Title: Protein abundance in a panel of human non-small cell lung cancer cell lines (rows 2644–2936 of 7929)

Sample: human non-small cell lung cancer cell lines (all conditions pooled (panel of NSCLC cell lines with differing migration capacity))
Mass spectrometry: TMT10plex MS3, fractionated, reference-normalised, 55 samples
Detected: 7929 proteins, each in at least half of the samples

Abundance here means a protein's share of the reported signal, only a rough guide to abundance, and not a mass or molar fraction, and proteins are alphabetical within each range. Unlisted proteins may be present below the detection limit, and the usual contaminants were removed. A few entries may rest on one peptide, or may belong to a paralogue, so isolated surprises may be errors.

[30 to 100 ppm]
L-aminoadipate-semialdehyde dehydrogenase-phosphopantetheinyl transferase (AASDHPPT) [Q9NRN7]
Peroxisomal acyl-coenzyme A oxidase 1 (ACOX1) [Q15067]
Gamma-adducin (ADD3) [Q9UEY8]
Adhesion G protein-coupled receptor E5 (ADGRE5) [P48960]
2-aminoethanethiol dioxygenase (ADO) [Q96SZ5]
A-kinase anchor protein 17A (AKAP17A) [Q02040]
A-kinase anchor protein 8 (AKAP8) [O43823]
RAC-alpha serine/threonine-protein kinase (AKT1) [P31749]
Proline-rich AKT1 substrate 1 (AKT1S1) [Q96B36]
RAC-beta serine/threonine-protein kinase (AKT2) [P31751]
Mitochondrial 10-formyltetrahydrofolate dehydrogenase (ALDH1L2) [Q3SY69]
RNA demethylase ALKBH5 (ALKBH5) [Q6P6C2]
Anaphase-promoting complex subunit 1 (ANAPC1) [Q9H1A4]
Apolipoprotein L2 (APOL2) [Q9BQE5]
MICOS complex subunit MIC27 (APOOL) [Q6UXV4]
Rho GTPase-activating protein 17 (ARHGAP17) [Q68EM7]
Rho GDP-dissociation inhibitor 2 (ARHGDIB) [P52566]
Armadillo repeat-containing protein 10 (ARMC10) [Q8N2F6]
Armadillo repeat-containing protein 6 (ARMC6) [Q6NXE6]
Armadillo repeat-containing protein 8 (ARMC8) [Q8IUR7]
Actin-related protein 2/3 complex subunit 5-like protein (ARPC5L) [Q9BPX5]
Arpin (ARPIN) [Q7Z6K5]
ATPase family AAA domain-containing protein 2 (ATAD2) [Q6PL18]
ATP synthase F(0) complex subunit g, mitochondrial (ATP5MG) [O75964]
Methylglutaconyl-CoA hydratase, mitochondrial (AUH) [Q13825]
BRISC and BRCA1-A complex member 1 (BABAM1) [Q9NWV8]
BRISC and BRCA1-A complex member 2 (BABAM2) [Q9NXR7]
B-cell receptor-associated protein 31 (BCAP31) [P51572]
Breast cancer anti-estrogen resistance protein 1 (BCAR1) [P56945]
2-oxoisovalerate dehydrogenase subunit alpha, mitochondrial (BCKDHA) [P12694]
Ribosome biogenesis protein BMS1 homolog (BMS1) [Q14692]
Nucleosome-remodeling factor subunit BPTF (BPTF) [Q12830]
Lys-63-specific deubiquitinase BRCC36 (BRCC3) [P46736]
Bromodomain-containing protein 2 (BRD2) [P25440]
Bystin (BYSL) [Q13895]
Caspase activity and apoptosis inhibitor 1 (CAAP1) [Q9H8G2]
Caspase-3 (CASP3) [P42574]
Cyclin-T1 (CCNT1) [O60563]
CD151 antigen (CD151) [P48509]
Leukocyte surface antigen CD47 (CD47) [Q08722]
Cell division cycle protein 23 homolog (CDC23) [Q9UJX2]
Cell division cycle protein 27 homolog (CDC27) [P30260]
Ubiquitin-conjugating enzyme E2 R1 (CDC34) [P49427]
Cyclin-dependent kinase 7 (CDK7) [P50613]
Cyclin-dependent kinase 9 (CDK9) [P50750]
Craniofacial development protein 1 (CFDP1) [Q9UEE9]
Charged multivesicular body protein 3 (CHMP3) [Q9Y3E7]
Chromatin accessibility complex protein 1 (CHRAC1) [Q9NRG0]
CCR4-NOT transcription complex subunit 10 (CNOT10) [Q9H9A5]
Conserved oligomeric Golgi complex subunit 2 (COG2) [Q14746]
Conserved oligomeric Golgi complex subunit 4 (COG4) [Q9H9E3]
Coilin (COIL) [P38432]
Coatomer subunit epsilon (COPE) [O14579]
COP9 signalosome complex subunit 7a (COPS7A) [Q9UBW8]
Cleavage and polyadenylation specificity factor subunit 4 (CPSF4) [O95639]
Protein disulfide isomerase CRELD2 (CRELD2) [Q6UXH1]
Casein kinase I isoform epsilon (CSNK1E) [P49674]
Cysteine and glycine-rich protein 2 (CSRP2) [Q16527]
Pre-mRNA-splicing factor CWC22 homolog (CWC22) [Q9HCG8]
DDB1- and CUL4-associated factor 1 (DCAF1) [Q9Y4B6]
dCTP pyrophosphatase 1 (DCTPP1) [Q9H773]
Probable ATP-dependent RNA helicase DDX20 (DDX20) [Q9UHI6]
ATP-dependent RNA helicase DDX54 (DDX54) [Q8TDD1]
DENN domain-containing protein 4C (DENND4C) [Q5VZ89]
Deoxyribose-phosphate aldolase (DERA) [Q9Y315]
Desmin (DES) [P17661]
Diacylglycerol kinase alpha (DGKA) [P23743]
Dehydrogenase/reductase SDR family member 11 (DHRS11) [Q6UWP2]
Protein diaphanous homolog 2 (DIAPH2) [O60879]
tRNA-dihydrouridine(47) synthase [NAD(P)(+)]-like (DUS3L) [Q96G46]
Dual specificity protein phosphatase 23 (DUSP23) [Q9BVJ7]
Dynein light chain 1, cytoplasmic (DYNLL1) [P63167]
Probable rRNA-processing protein EBP2 (EBNA1BP2) [Q99848]
Ethylmalonyl-CoA decarboxylase (ECHDC1) [Q9NTX5]
Probable RNA-binding protein EIF1AD (EIF1AD) [Q8N9N8]
Translation initiation factor eIF2B subunit delta (EIF2B4) [Q9UI10]
Transcription and mRNA export factor ENY2 (ENY2) [Q9NPA8]
Histone acetyltransferase p300 (EP300) [Q09472]
Protein 4.1 (EPB41) [P11171]
Exosome complex component RRP42 (EXOSC7) [Q15024]
F-box/LRR-repeat protein 18 (FBXL18) [Q96ME1]
Mitochondrial fission 1 protein (FIS1) [Q9Y3D6]
FAD synthase (FLAD1) [Q8NFF5]
FLYWCH family member 2 (FLYWCH2) [Q96CP2]
Protein farnesyltransferase/geranylgeranyltransferase type-1 subunit alpha (FNTA) [P49354]
Tissue alpha-L-fucosidase (FUCA1) [P04066]
Polypeptide N-acetylgalactosaminyltransferase 2 (GALNT2) [Q10471]
Guanine nucleotide-binding protein subunit beta-4 (GNB4) [Q9HAV0]
Guanine nucleotide-binding protein G(I)/G(S)/G(O) subunit gamma-5 (GNG5) [P63218]
Guanine nucleotide-binding protein-like 3-like protein (GNL3L) [Q9NVN8]
Golgin subfamily A member 1 (GOLGA1) [Q92805]
Golgin subfamily A member 5 (GOLGA5) [Q8TBA6]
G patch domain-containing protein 4 (GPATCH4) [Q5T3I0]
Beta-adrenergic receptor kinase 1 (GRK2) [P25098]
Glutathione S-transferase Mu 2 (GSTM2) [P28161]
General transcription factor 3C polypeptide 5 (GTF3C5) [Q9Y5Q8]
GTP-binding protein 1 (GTPBP1) [O00178]
PTB domain-containing engulfment adapter protein 1 (GULP1) [Q9UBP9]
GDH/6PGL endoplasmic bifunctional protein (H6PD) [O95479]
HEAT repeat-containing protein 5A (HEATR5A) [Q86XA9]
HEAT repeat-containing protein 5B (HEATR5B) [Q9P2D3]
E3 ubiquitin-protein ligase HERC2 (HERC2) [O95714]
Huntingtin-interacting protein 1 (HIP1) [O00291]
Abasic site processing protein HMCES (HMCES) [Q96FZ2]
HCLS1-binding protein 3 (HS1BP3) [Q53T59]
Heat shock factor protein 1 (HSF1) [Q00613]
Immunoglobulin lambda-like polypeptide 5 (IGLL5) [B9A064]
2-hydroxyacyl-CoA lyase 2 (ILVBL) [A1L0T0]
Inositol monophosphatase 2 (IMPA2) [O14732]
Alpha-internexin (INA) [Q16352]
Integrator complex subunit 3 (INTS3) [Q68E01]
Interferon regulatory factor 2-binding protein 1 (IRF2BP1) [Q8IU81]
E3 ubiquitin-protein ligase Itchy homolog (ITCH) [Q96J02]
Influenza virus NS1A-binding protein (IVNS1ABP) [Q9Y6Y0]
Bifunctional arginine demethylase and lysyl-hydroxylase JMJD6 (JMJD6) [Q6NYC1]
Katanin p60 ATPase-containing subunit A1 (KATNA1) [O75449]
Katanin p60 ATPase-containing subunit A-like 2 (KATNAL2) [Q8IYT4]
Uncharacterized protein KIAA1671 (KIAA1671) [Q9BY89]
Kinesin-like protein KIF21A (KIF21A) [Q7Z4S6]
Kinesin-like protein KIF23 (KIF23) [Q02241]
LINE-1 retrotransposable element ORF1 protein (L1RE1) [Q9UN81]
Ragulator complex protein LAMTOR5 (LAMTOR5) [O43504]
La-related protein 4 (LARP4) [Q71RC2]
Ribosomal biogenesis protein LAS1L (LAS1L) [Q9Y4W2]
Leucine carboxyl methyltransferase 1 (LCMT1) [Q9UIC8]
Phospholysine phosphohistidine inorganic pyrophosphate phosphatase (LHPP) [Q9H008]
DNA ligase 1 (LIG1) [P18858]
U6 snRNA-associated Sm-like protein LSm4 (LSM4) [Q9Y4Z0]
Cation-dependent mannose-6-phosphate receptor (M6PR) [P20645]
Dual specificity mitogen-activated protein kinase kinase 3 (MAP2K3) [P46734]
MAP kinase-activated protein kinase 3 (MAPKAPK3) [Q16644]
Mini-chromosome maintenance complex-binding protein (MCMBP) [Q9BTE3]
Midasin (MDN1) [Q9NU22]
Mediator of RNA polymerase II transcription subunit 15 (MED15) [Q96RN5]
Mediator of RNA polymerase II transcription subunit 20 (MED20) [Q9H944]
N(6)-adenosine-methyltransferase non-catalytic subunit METTL14 (METTL14) [Q9HCE5]
Methyltransferase-like 26 (METTL26) [Q96S19]
Transport and Golgi organization protein 1 homolog (MIA3) [Q5JRA6]
Calcium uptake protein 1, mitochondrial (MICU1) [Q9BPX6]
Multiple myeloma tumor-associated protein 2 (MMTAG2) [Q9BU76]
ATPase MORC2 (MORC2) [Q9Y6X9]
Methylthioribose-1-phosphate isomerase (MRI1) [Q9BV20]
Large ribosomal subunit protein bL27m (MRPL27) [Q9P0M9]
Large ribosomal subunit protein mL62 (MRPL58) [Q14197]
Large ribosomal subunit protein bL9m (MRPL9) [Q9BYD2]
Small ribosomal subunit protein uS2m (MRPS2) [Q9Y399]
Protein misato homolog 1 (MSTO1) [Q9BUK6]
Cytochrome c oxidase subunit 2 (MT-CO2) [P00403]
Methionine synthase (MTR) [Q99707]
Multivesicular body subunit 12A (MVB12A) [Q96EY5]
Mevalonate kinase (MVK) [Q03426]
Interferon-induced GTP-binding protein Mx1 (MX1) [P20591]
Myosin light chain kinase, smooth muscle (MYLK) [Q15746]
Unconventional myosin-Va (MYO5A) [Q9Y4I1]
Nuclear cap-binding protein subunit 2 (NCBP2) [P52298]
BOS complex subunit NCLN (NCLN) [Q969V3]
NADH dehydrogenase [ubiquinone] 1 alpha subcomplex assembly factor 2 (NDUFAF2) [Q8N183]
NADH dehydrogenase [ubiquinone] 1 alpha subcomplex assembly factor 3 (NDUFAF3) [Q9BU61]
NADH dehydrogenase [ubiquinone] 1 alpha subcomplex assembly factor 4 (NDUFAF4) [Q9P032]
Ribosome quality control complex subunit NEMF (NEMF) [O60524]
Neurofibromin (NF1) [P21359]
Nuclear factor related to kappa-B-binding protein (NFRKB) [Q6P4R8]
NFU1 iron-sulfur cluster scaffold homolog, mitochondrial (NFU1) [Q9UMS0]
Nicotinamide N-methyltransferase (NNMT) [P40261]
Nucleolar protein 9 (NOP9) [Q86U38]
NPC intracellular cholesterol transporter 1 (NPC1) [O15118]
GTPase NRas (NRAS) [P01111]
Neurexin-3-beta (NRXN3) [Q9HDB5]
Sterol-4-alpha-carboxylate 3-dehydrogenase, decarboxylating (NSDHL) [Q15738]
NEDD8 ultimate buster 1 (NUB1) [Q9Y5A7]
Diphosphoinositol polyphosphate phosphohydrolase 2 (NUDT4) [Q9NZJ9]
Protein numb homolog (NUMB) [P49757]
Nucleoporin NUP188 (NUP188) [Q5SRE5]
Nuclear pore glycoprotein p62 (NUP62) [P37198]
Nuclear valosin-containing protein-like (NVL) [O15381]
NTF2-related export protein 1 (NXT1) [Q9UKK6]
Opioid growth factor receptor (OGFR) [Q9NZT2]
Protein OS-9 (OS9) [Q13438]
tRNA N6-adenosine threonylcarbamoyltransferase (OSGEP) [Q9NPF4]
Protein PALS1 (PALS1) [Q8N3R9]
Protein mono-ADP-ribosyltransferase PARP9 (PARP9) [Q8IXQ6]
InaD-like protein (PATJ) [Q8NI35]
Lymphokine-activated killer T-cell-originated protein kinase (PBK) [Q96KB5]
Propionyl-CoA carboxylase alpha chain, mitochondrial (PCCA) [P05165]
Phosducin-like protein 3 (PDCL3) [Q9H2J4]
2',5'-phosphodiesterase 12 (PDE12) [Q6L8Q7]
Chronophin (PDXP) [Q96GD0]
6-phosphofructo-2-kinase/fructose-2,6-bisphosphatase 2 (PFKFB2) [O60825]
Membrane-associated progesterone receptor component 1 (PGRMC1) [O00264]
PHD finger protein 3 (PHF3) [Q92576]
GPI-anchor transamidase component PIGT (PIGT) [Q969N2]
Phosphatidylinositol 3-kinase catalytic subunit type 3 (PIK3C3) [Q8NEB9]
Phosphoinositide 3-kinase regulatory subunit 4 (PIK3R4) [Q99570]
Cytosolic phospholipase A2 (PLA2G4A) [P47712]
Pleckstrin homology domain-containing family F member 1 (PLEKHF1) [Q96S99]
Perilipin-2 (PLIN2) [Q99541]
Pyridoxine-5'-phosphate oxidase (PNPO) [Q9NVS9]
DNA polymerase delta subunit 2 (POLD2) [P49005]
Ribonucleases P/MRP protein subunit POP1 (POP1) [Q99575]
Serine/threonine-protein phosphatase 2A 65 kDa regulatory subunit A beta isoform (PPP2R1B) [P30154]
Peptidylprolyl isomerase domain and WD repeat-containing protein 1 (PPWD1) [Q96BP3]
DNA primase small subunit (PRIM1) [P49642]
Proline and serine-rich protein 2 (PROSER2) [Q86WR7]
N-acetyltaurine hydrolase (PTER) [Q96BW5]
Pseudouridylate synthase 1 homolog (PUS1) [Q9Y606]
Poliovirus receptor (PVR) [P15151]
Ras-related protein Rab-18 (RAB18) [Q9NP72]
RNA-binding protein 12B (RBM12B) [Q8IXT5]
RNA-binding protein 6 (RBM6) [P78332]
Riboflavin kinase (RFK) [Q969G6]
Ras and Rab interactor 1 (RIN1) [Q13671]
E3 ubiquitin-protein ligase RING1 (RING1) [Q06587]
Receptor-interacting serine/threonine-protein kinase 1 (RIPK1) [Q13546]
Ribonuclease H2 subunit A (RNASEH2A) [O75792]
E3 ubiquitin-protein ligase RNF181 (RNF181) [Q9P0P0]
mRNA-capping enzyme (RNGTT) [O60942]
Small ribosomal subunit protein eS6 (RPS6) [P62753]
NAD(P)H oxidoreductase RTN4IP1, mitochondrial (RTN4IP1) [Q8WWV3]
Protein S100-A14 (S100A14) [Q9HCY8]
Protein Smaug homolog 2 (SAMD4B) [Q5PRF9]
Histone deacetylase complex subunit SAP130 (SAP130) [Q9H0E3]
Protein SCAF11 (SCAF11) [Q99590]
Lysosome membrane protein 2 (SCARB2) [Q14108]
Protein SCO1 homolog, mitochondrial (SCO1) [O75880]
Actin-histidine N-methyltransferase (SETD3) [Q86TU7]
Signal-induced proliferation-associated 1-like protein 1 (SIPA1L1) [O43166]
Signal-induced proliferation-associated 1-like protein 3 (SIPA1L3) [O60292]
Gamma-synuclein (SNCG) [O76070]
Sorting nexin-8 (SNX8) [Q9Y5X2]
Sperm-associated antigen 7 (SPAG7) [O75391]
Spermatogenesis-associated serine-rich protein 2 (SPATS2) [Q86XZ4]
Steroid receptor RNA activator 1 (SRA1) [Q9HD15]
Signal recognition particle receptor subunit beta (SRPRB) [Q9Y5M8]
Protein phosphatase Slingshot homolog 3 (SSH3) [Q8TE77]
RNA polymerase II subunit A C-terminal domain phosphatase SSU72 (SSU72) [Q9NP77]
Signal transducer and activator of transcription 2 (STAT2) [P52630]
STING ER exit protein (STEEP1) [Q9H5V9]
Serine/threonine-protein kinase 38 (STK38) [Q15208]
Dolichyl-diphosphooligosaccharide--protein glycosyltransferase subunit STT3A (STT3A) [P46977]
Transcription elongation factor SPT4 (SUPT4H1) [P63272]
Transforming acidic coiled-coil-containing protein 1 (TACC1) [O75410]
Protein TANC1 (TANC1) [Q9C0D5]
Protein TASOR (TASOR) [Q9UK61]
TBC1 domain family member 13 (TBC1D13) [Q9NVG8]
TBC1 domain family member 23 (TBC1D23) [Q9NUY8]
TATA box-binding protein-like 2 (TBPL2) [Q6SJ96]
Transcription factor 20 (TCF20) [Q9UGU0]
THO complex subunit 7 (THOC7) [Q6I9Y2]
Cytotoxic granule associated RNA binding protein TIA1 (TIA1) [P31483]
Mitochondrial import inner membrane translocase subunit TIM50 (TIMM50) [Q3ZCQ8]
Tight junction protein ZO-3 (TJP3) [O95049]
Transducin-like enhancer protein 3 (TLE3) [Q04726]
Talin-2 (TLN2) [Q9Y4G6]
Transmembrane 9 superfamily member 3 (TM9SF3) [Q9HD45]
Transmembrane emp24 domain-containing protein 9 (TMED9) [Q9BVK6]
Target of EGR1 protein 1 (TOE1) [Q96GM8]
TOM1-like protein 2 (TOM1L2) [Q6ZVM7]
Apoptosis-stimulating of p53 protein 2 (TP53BP2) [Q13625]
E3 ubiquitin-protein ligase TRIM23 (TRIM23) [P36406]
E3 ubiquitin-protein ligase TRIM47 (TRIM47) [Q96LD4]
E3 ubiquitin-protein ligase TRIM56 (TRIM56) [Q9BRZ2]
Activating signal cointegrator 1 (TRIP4) [Q15650]
tRNA (guanine(27)-N(2))-dimethyltransferase (TRMT1L) [Q7Z2T5]
Transformation/transcription domain-associated protein (TRRAP) [Q9Y4A5]
Translin (TSN) [Q15631]
Tetratricopeptide repeat protein 9C (TTC9C) [Q8N5M4]
Gamma-taxilin (TXLNG) [Q9NUQ3]
Ubiquitin-conjugating enzyme E2 G2 (UBE2G2) [P60604]
Ubiquitin-conjugating enzyme E2 H (UBE2H) [P62256]
Ubiquilin-4 (UBQLN4) [Q9NRR5]
Ubiquitin-conjugating enzyme E2 variant 3 (UEVLD) [Q8IX04]
E3 ubiquitin-protein ligase UHRF1 (UHRF1) [Q96T88]
RING finger protein unkempt homolog (UNK) [Q9C0B0]
Regulator of nonsense transcripts 2 (UPF2) [Q9HAU5]
Ubiquitin carboxyl-terminal hydrolase 48 (USP48) [Q86UV5]
Small subunit processome component 20 homolog (UTP20) [O75691]
Vesicle-associated membrane protein 8 (VAMP8) [Q9BV40]
Vacuolar protein sorting-associated protein 11 homolog (VPS11) [Q9H270]
Vacuolar protein-sorting-associated protein 36 (VPS36) [Q86VN1]
Vacuolar protein sorting-associated protein 41 homolog (VPS41) [P49754]
Vacuolar protein sorting-associated protein 45 (VPS45) [Q9NRW7]
Vacuolar protein sorting-associated protein 53 homolog (VPS53) [Q5VIR6]
Actin nucleation-promoting factor WASL (WASL) [O00401]
WD repeat-containing protein 26 (WDR26) [Q9H7D7]
tRNA (guanine-N(7)-)-methyltransferase non-catalytic subunit WDR4 (WDR4) [P57081]
E3 ubiquitin-protein ligase XIAP (XIAP) [P98170]
DNA repair protein XRCC4 (XRCC4) [Q13426]
Tyrosine--tRNA ligase, mitochondrial (YARS2) [Q9Y2Z4]
Y-box-binding protein 1 (YBX1) [P67809]
Splicing factor YJU2 (YJU2) [Q9BW85]
ATP-dependent zinc metalloprotease YME1L1 (YME1L1) [Q96TA2]
Threonylcarbamoyl-AMP synthase (YRDC) [Q86U90]
Zinc finger CCCH domain-containing protein 7A (ZC3H7A) [Q8IWR0]